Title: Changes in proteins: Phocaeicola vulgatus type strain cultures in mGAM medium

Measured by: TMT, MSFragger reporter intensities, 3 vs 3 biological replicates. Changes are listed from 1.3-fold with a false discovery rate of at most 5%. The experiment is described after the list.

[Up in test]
BVU_1673 – Multidrug efflux protein [A6L0Z0]  2.1×, 3/3 agree
BVU_1675 – Putative transport related, lipoprotein [A6L0Z2]  2×, 3/3 agree
BVU_1296 – DUF2975 domain-containing protein [A6KZX2]  1.9×, 3/3 agree
BVU_1674 – Multidrug resistance protein, AcrB/AcrD family [A6L0Z1]  1.9×, 3/3 agree
BVU_2158 – Putative outer membrane protein, probably involved in nutrient binding [A6L2A5]  1.8×, 3/3 agree
BVU_2165 – DUF4469 domain-containing protein [A6L2B2]  1.6×, 3/3 agree
BVU_3995 – Small heat shock protein [A6L7D4]  1.5×, 3/3 agree
BVU_2737 – Serine protease [A6L3X3]  1.4×, 3/3 agree
BVU_1294 – Transcriptional regulator [A6KZX0]  1.4×, 3/3 agree
BVU_2167 – Putative outer membrane protein, probably involved in nutrient binding [A6L2B4]  1.4×, 3/3 agree
BVU_2157 – Putative outer membrane protein, probably involved in nutrient binding [A6L2A4]  1.4×, 3/3 agree
BVU_0244 – AcrA/AcrE family multidrug resistance protein [A6KX02]  1.4×, 3/3 agree
BVU_0243 – AcrB/AcrD family multidrug resistance protein [A6KX01]  1.3×, 3/3 agree

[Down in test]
BVU_1055 – SusD/RagB family nutrient-binding outer membrane lipoprotein [A6KZ82]  1.7×, 3/3 agree
BVU_1206 – DUF3836 domain-containing protein [A6KZN2]  1.6×, 3/3 agree
BVU_1054 – Putative outer membrane protein, probably involved in nutrient binding [A6KZ81]  1.6×, 3/3 agree
BVU_1663 – Glycoside hydrolase family 32, candidate levanase [A6L0Y0]  1.4×, 3/3 agree
BVU_0469 – Putative peptidase [A6KXL5]  1.4×, 3/3 agree
BVU_2204 – Putative outer membrane protein, probably involved in nutrient binding [A6L2F1]  1.4×, 3/3 agree
BVU_0505 – Putative outer membrane protein, probably involved in nutrient binding [A6KXQ1]  1.4×, 3/3 agree
BVU_1662 – 2,6-beta-D-fructofuranosidase [A6L0X9]  1.3×, 3/3 agree
BVU_3358 – Pyruvate, phosphate dikinase [A6L5M0]  1.3×, 3/3 agree
BVU_0251 – Glutamate dehydrogenase [A6KX09]  1.3×, 3/3 agree

The comparison: dicumarol added to erythromycin vs erythromycin alone. Phocaeicola vulgatus cultures exposed for 30 minutes to 0.65 µM erythromycin plus 10 µM dicumarol were compared with cultures given erythromycin alone. The comparison isolates the effect of dicumarol, an anticoagulant that antagonizes macrolide action in these gut bacteria, under macrolide exposure.

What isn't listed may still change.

Adding dicumarol raises the three components of the BVU_1673–1675 RND-type efflux pump and a small heat shock protein. A SusC/SusD-like uptake pair and fructan-degrading enzymes fall. These changes are largely similar to those dicumarol produces without the antibiotic.